**Protein PRRC1 (I79_003942), Cricetulus griseus**

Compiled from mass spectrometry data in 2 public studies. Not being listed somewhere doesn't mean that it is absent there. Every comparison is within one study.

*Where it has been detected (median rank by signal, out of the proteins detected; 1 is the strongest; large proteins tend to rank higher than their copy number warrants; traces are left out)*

CHO-K1 cells; no. 2200 of 3700 (2 studies, 1400 to 3100)
CHO-K1GS cells; no. 2700 of 4700 (1 study)

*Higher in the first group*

non-antibody-producing CHO-K1GS cells grown in shake-flask culture; stationary phase (168 h) vs exponential growth phase (96 h): 1.9× (n=4)